## Flvcr2 (Choline/ethanolamine transporter FLVCR2), Mus musculus

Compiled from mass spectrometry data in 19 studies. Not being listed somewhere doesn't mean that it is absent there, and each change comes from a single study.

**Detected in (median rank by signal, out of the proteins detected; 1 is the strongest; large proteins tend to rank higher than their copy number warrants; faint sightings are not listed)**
- liver-recruited macrophages | no. 1500 of 4600 (1 study)
- morula | no. 1700 of 3300 (1 study)
- alveolar macrophages | no. 2300 of 4000 (1 study)
- blastocyst | no. 2500 of 4200 (1 study)
- kidney tubules | no. 3300 of 6600 (1 study)
- lung | no. 4000 of 8800 (2 studies, 3900 to 4100)
- kidney | no. 3600 of 6600 (7 studies, 3000 to 5300)
- brain endothelial cells | no. 2900 of 4300 (1 study)
- liver | no. 4100 of 7700 (2 studies, 3900 to 4300)
- testis | no. 4400 of 7800 (4 studies, 3500 to 6400)

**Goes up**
- blastocyst vs full-grown oocyte [blastocysts from C57BL/6J female x PWK/PhJ male mice, cultured in vitro from 8-cell embryos vs full-grown oocytes of C57BL/6J female mice]: quantified only in Blastocyst (n=2)
- 4 weeks vs 1 week of age [kidney of C57BL/6J mice]: 2.8-fold (n=10)
- CCl4 vs olive oil control [liver of male C57BL/6 mice]: 1.7-fold (n=3)

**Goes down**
- liver-specific Uox knockout vs control [kidney of mice with hepatocyte-specific Uox deletion and control mice]: 2.8-fold (n=6)
- 4 weeks vs 1 week of age [liver of C57BL/6J mice]: quantified only in 1 week (n=10)